Proteins co-purifying with biotin-tagged MBD3a from mouse embryonic stem cell nuclear extract

MBD3 is a core subunit of the NuRD chromatin remodelling and histone deacetylase complex and is needed for embryonic stem cells to differentiate. Biotin-tagged MBD3a was expressed in Mbd3 knockout mouse embryonic stem cells and pulled down from nuclear extract with streptavidin beads. The comparison is against beads incubated with wild-type nuclear extract that has no tagged bait.

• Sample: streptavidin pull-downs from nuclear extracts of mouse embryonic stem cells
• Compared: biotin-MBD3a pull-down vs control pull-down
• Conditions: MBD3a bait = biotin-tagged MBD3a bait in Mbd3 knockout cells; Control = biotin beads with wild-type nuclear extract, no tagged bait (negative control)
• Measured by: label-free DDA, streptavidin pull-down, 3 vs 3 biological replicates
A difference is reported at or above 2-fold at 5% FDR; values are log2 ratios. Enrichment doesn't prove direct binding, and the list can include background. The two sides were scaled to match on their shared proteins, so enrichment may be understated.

Of 209 proteins compared, 11 were enriched.

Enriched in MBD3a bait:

| Symbol | Protein name | Log2 ratio | Consistent replicates | q |
| --- | --- | --- | --- | --- |
| Mbd3 | Methyl-CpG-binding domain protein 3 | +12.8 | 3/3 | 0.0003 |
| Gatad2b | Transcriptional repressor p66-beta | +10.4 | 3/3 | 0.003 |
| Cdk2ap1 | Cyclin-dependent kinase 2-associated protein 1 | +8.5 | 3/3 | 0.04 |
| Mta3 | Metastasis-associated protein MTA3 | +8.2 | 3/3 | 0.02 |
| Mta1 | Metastasis-associated protein MTA1 | +8.2 | 3/3 | 0.03 |
| Mta2 | Metastasis-associated protein MTA2 | +7.9 | 3/3 | 0.02 |
| Gatad2a | Transcriptional repressor p66 alpha | +7.7 | 3/3 | 0.02 |
| Znf296 | Zinc finger protein 296 | +7.3 | 3/3 | 0.02 |
| Hdac1 | Histone deacetylase 1 | +5.3 | 3/3 | 0.02 |
| Hdac2 | Histone deacetylase 2 | +4.7 | 3/3 | 0.03 |
| Chd4 | Chromodomain-helicase-DNA-binding protein 4 | +4.3 | 3/3 | 0.02 |

The enriched set is essentially the NuRD core: MTA1-3, GATAD2A and GATAD2B, HDAC1 and HDAC2, CHD4 and CDK2AP1, plus the zinc-finger protein ZNF296. The bait itself is the most strongly enriched protein.